Title: SmD3::HA interaction partners in Drosophila melanogaster wing imaginal discs with and without ecd RNAi

Ecdysoneless (Ecd) is a conserved protein that binds SmD3 and the R2TP co-chaperone complex and is proposed to deliver the large U5 snRNP protein Prp8 to assembling U5 particles in the cytoplasm. HA-tagged SmD3 was expressed in the nubbin domain of third-instar larval wing discs, either alone or together with RNAi against ecd, and anti-HA pull-downs from the two genotypes were compared.

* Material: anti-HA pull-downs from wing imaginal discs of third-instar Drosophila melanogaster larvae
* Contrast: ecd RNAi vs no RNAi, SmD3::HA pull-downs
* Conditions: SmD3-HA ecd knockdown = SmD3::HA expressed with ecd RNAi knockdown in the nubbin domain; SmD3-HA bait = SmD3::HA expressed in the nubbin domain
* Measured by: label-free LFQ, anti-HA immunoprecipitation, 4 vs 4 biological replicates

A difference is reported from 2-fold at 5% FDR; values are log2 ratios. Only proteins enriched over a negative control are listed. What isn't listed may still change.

Of 432 proteins compared, 1 was higher and 16 lower in “SmD3-HA ecd knockdown” than in “SmD3-HA bait”.

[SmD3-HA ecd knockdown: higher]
* betaTub56D/betaTub85D/betaTub60D, Tubulin beta-1 chain; +1.8, 4/4 agree, q=3e-07

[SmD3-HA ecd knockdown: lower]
* Capr, Caprin homolog; -6.4, 4/4 agree, q=7e-10
* holn1, CD2 antigen cytoplasmic tail-binding protein 2 homolog; -4.7, 4/4 agree, q=3e-07
* Prp8, Pre-mRNA-processing-splicing factor 8; -3.8, 4/4 agree, q=1e-08
* NAT1, Eukaryotic translation initiation factor 4 gamma 2; -3.4, 4/4 agree, q=0.002
* Dmel\CG3436, U5 small nuclear ribonucleoprotein 40 kDa protein; -3.1, 4/4 agree, q=9e-05
* Brr2, U5 small nuclear ribonucleoprotein 200 kDa helicase; -3.1, 4/4 agree, q=1e-08
* Dmel\CG4849, 116 kDa U5 small nuclear ribonucleoprotein component; -2.4, 4/4 agree, q=3e-07
* Dmel\CG10333, Probable ATP-dependent RNA helicase DDX23; -2.1, 4/4 agree, q=2e-05
* rin, AT27578p; -2.1, 4/4 agree, q=3e-07
* Hsp23, Heat shock protein 23; -1.9, 4/4 agree, q=1e-06
* Hsp27, Heat shock protein 27; -1.6, 4/4 agree, q=2e-07
* Dmel\CG5726, RE28271p; -1.6, 4/4 agree, q=4e-06
* zip, Zipper, isoform C; -1.5, 4/4 agree, q=2e-05
* Mlc-c, Myosin-2 essential light chain; -1.4, 4/4 agree, q=9e-06
* LSm7, U6 snRNA-associated Sm-like protein LSm7; -1.2, 4/4 agree, q=0.0003
* Klp61F, Kinesin-like protein Klp61F; -1.1, 4/4 agree, q=4e-06

The proteins that bind SmD3 less after ecd knockdown include U5 snRNP components: Prp8, Brr2, the 116 kDa GTPase, the 40 kDa WD-repeat protein and the DDX23 helicase, together with holn1, the fly homolog of the U5-associated CD2BP2. The largest drop, however, is in Capr. Sm ring proteins are not among the reduced partners, consistent with a defect in loading U5-specific proteins rather than in formation of the Sm ring.